Title: Cmah – Cytidine monophospho-N-acetylneuraminic acid hydroxylase, Rattus norvegicus [A0A0G2JWT4]

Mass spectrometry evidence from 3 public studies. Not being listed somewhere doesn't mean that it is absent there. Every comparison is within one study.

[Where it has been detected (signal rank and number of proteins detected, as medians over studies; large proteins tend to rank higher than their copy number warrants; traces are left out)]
submandibular gland [rank 330 of 4700 (1 study)]
prostate [rank 420 of 3900 (1 study)]

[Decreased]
colonic epithelial cells isolated from male Wistar Munich rats; bile acid diet (1% w/w, 10 days) vs control diet: 1.5-fold (n=5)